# Septin (SEPTIN7), Equus caballus

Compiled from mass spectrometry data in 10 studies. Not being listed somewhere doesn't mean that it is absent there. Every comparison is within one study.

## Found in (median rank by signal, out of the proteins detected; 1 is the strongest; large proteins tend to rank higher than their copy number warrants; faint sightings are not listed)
superficial digital flexor tendon | no. 270 of 4600 (1 study)
common digital extensor tendon | no. 270 of 3800 (1 study)
deep digital flexor tendon | no. 300 of 3900 (1 study)
myofibroblasts | no. 300 of 3200 (1 study)
endometrium | no. 350 of 2000 (1 study)
left atrium | no. 420 of 2800 (2 studies, 410 to 440)
right atrium | no. 470 of 3000 (1 study)
left ventricle | no. 510 of 2700 (1 study)
yolk sac fluid | no. 290 of 660 (1 study)
dental pulp | no. 330 of 880 (1 study)
articular cartilage | no. 640 of 3000 (1 study)
synovial fluid | no. 440 of 670 (1 study)

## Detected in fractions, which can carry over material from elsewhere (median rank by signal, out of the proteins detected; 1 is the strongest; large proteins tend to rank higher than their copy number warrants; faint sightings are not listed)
superficial digital flexor tendon, interfascicular matrix | no. 100 of 370 (1 study)